== Serum proteins in horses with atypical myopathy compared with healthy co-grazing horses ==

Atypical myopathy is a severe rhabdomyolysis of horses poisoned by sycamore maple seeds or seedlings. Horses sharing the same pasture can ingest the toxins yet stay clinically healthy. Serum from diseased horses was compared by label-free mass spectrometry with serum from such clinically normal pasture companions, to look for what sets the sick animals apart.

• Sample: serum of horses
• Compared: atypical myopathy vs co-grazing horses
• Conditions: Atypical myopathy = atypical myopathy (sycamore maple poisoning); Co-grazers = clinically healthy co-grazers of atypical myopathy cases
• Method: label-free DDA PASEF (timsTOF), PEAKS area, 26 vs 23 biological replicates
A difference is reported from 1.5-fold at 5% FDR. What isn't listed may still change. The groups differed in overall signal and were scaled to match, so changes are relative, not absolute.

Of 18 proteins tested, 4 were higher and 4 lower in “Atypical myopathy” than in “Co-grazers”.

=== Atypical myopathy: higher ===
• CA3 (Carbonic anhydrase 3) — 70×, q=1e-13
• XP_001502572.1 (creatine kinase M-type) — 55×, q=2e-12
• XP_001494315.1 (malate dehydrogenase cytoplasmic) — 8.3×, q=3e-12
• XP_001499834.4 (lipopolysaccharide-binding protein) — 3.6×, q=1e-05

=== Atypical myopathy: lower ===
• XP_014587105.2 (inter-alpha-trypsin inhibitor heavy chain H3) — 4.9×, q=7e-11
• XP_005601930.1 (kininogen-1 isoform X1) — 4.8×, q=7e-13
• XP_014588282.1 (fetuin-B) — 4×, q=2e-08
• AAU95609.1 (LPS receptor partial) — 1.8×, q=6e-05

Carbonic anhydrase 3, muscle creatine kinase and cytoplasmic malate dehydrogenase are strongly raised in sick horses, which reflects release of muscle cytosol during rhabdomyolysis. Lipopolysaccharide-binding protein rises, while inter-alpha-trypsin inhibitor heavy chain H3, kininogen-1, fetuin-B and the lipopolysaccharide receptor CD14 are lower. Co-grazers may themselves carry circulating toxin, and only proteins that passed the original significance filter were available.